ATP10D, Phospholipid-transporting ATPase VD, Homo sapiens

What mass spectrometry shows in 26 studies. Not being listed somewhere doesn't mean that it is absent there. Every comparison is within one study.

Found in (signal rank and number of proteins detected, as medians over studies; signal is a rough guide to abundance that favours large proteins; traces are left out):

  saliva [#710 of 1000 (1 study)]
  Huh7 cells [#3500 of 7100 (2 studies, 2300 to 4700)]
  kidney tubular epithelial cells [#4100 of 9200 (1 study)]
  placenta barrier model [#4100 of 7000 (1 study)]
  HAP1 cells [#4700 of 9000 (2 studies, 4600 to 4800)]
  N/TERT-1 keratinocytes [#4200 of 6900 (1 study)]
  valve interstitial cells [#4700 of 7600 (1 study)]
  MDA-MB-231 cells [#5300 of 9400 (1 study)]
  Ewing sarcoma cells [#4700 of 7300 (1 study)]
  Huh7 cells (Homo sapiens with MERS coronavirus) [#4700 of 6900 (1 study)]
  1321N1 cells [#7100 of 11000 (1 study)]
  MDA-MB-468 cells [#7200 of 11000 (1 study)]

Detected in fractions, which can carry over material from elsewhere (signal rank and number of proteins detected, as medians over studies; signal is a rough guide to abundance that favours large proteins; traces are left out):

  plasma cells, cell surface [#1000 of 3500 (1 study)]

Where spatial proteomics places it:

  mitochondrion (UniProt gives cell membrane and endoplasmic reticulum) [NCI-H1568 cells]

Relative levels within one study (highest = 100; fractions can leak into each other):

  697 cells 100, MHH-CALL-3 cells 75, TALL-104 cells 74, COG-LL-356h cells 71, down to PEER cells 14

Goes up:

  cultured human cells; FBL knockdown vs scrambled control, 48 h: 1.6x (n=3)
  human HT-1080 fibrosarcoma cells; RSL3 vs vehicle (DMSO): 1.3x (n=3)
  human MNT-1 melanoma cells; Benzyl-alpha-GalNAc vs untreated: 1.5x (n=4)
  human SH-SY5Y neuroblastoma cells; differentiation for 10 days vs undifferentiated, wild type: quantified only in WT differentiated 10 (n=3)
  small extracellular vesicles from human triple-negative breast cancer cells; chloroquine vs untreated: 1.5x (n=3)

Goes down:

  human HCT116 cells with auxin-inducible degron-tagged UPF1; auxin-induced UPF1 depletion (24 h) vs DMSO: 1.6x (n=4)

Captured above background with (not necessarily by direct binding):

  streptavidin pull-downs of biotinylated proteins from human MRC-5/hTERT lung fibroblasts expressing TurboID fusions; TYK2-TurboID vs TurboID-GFP-NES, no IFN-α2: 3.9x (n=3)

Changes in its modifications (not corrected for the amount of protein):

  K846 acetylation (Q9P241): human HAP1 cells; HDAC3 knockout with catalytically inactive HDAC3 vs wild type: 1.7x lower (n=3)
  S613 phosphorylation (Q9P241): human ML-1 cells; 10% serum (10 min) vs untreated: 3.5x lower (n=4)
  S613 phosphorylation (Q9P241): human RPE-1 retinal pigment epithelial cells; DYRK1A(WT)-SFB overexpression vs parental: 1.6x higher (n=4)
  S613 phosphorylation (Q9P241): human RPE-1 retinal pigment epithelial cells; kinase-dead DYRK1A(K188R)-SFB vs wild-type DYRK1A-SFB overexpression: 1.4x lower (n=4)
  S613 phosphorylation (Q9P241): human skin-derived mast cells cultured from skin; SCF (30 min) vs untreated: 2x higher (n=3)
  S613 phosphorylation (Q9P241): human skin-derived mast cells cultured from foreskin tissue; SCF (30 min) vs untreated: 2x higher (n=3)
  S977 phosphorylation (Q9P241): human cardiac myocytes (HCM) in culture; 10% serum (10 min) vs untreated: 2.3x lower (n=4)
  S977 phosphorylation (Q9P241): human RPE-1 retinal pigment epithelial cells; DYRK1A(WT)-SFB overexpression vs parental: 1.7x higher (n=4)
  S977 phosphorylation (Q9P241): human RPE-1 retinal pigment epithelial cells; kinase-dead DYRK1A(K188R)-SFB vs wild-type DYRK1A-SFB overexpression: 2x lower (n=4)
  T523 phosphorylation (Q9P241): human ML-1 cells; 10% serum (10 min) vs untreated: 2.7x higher (n=4)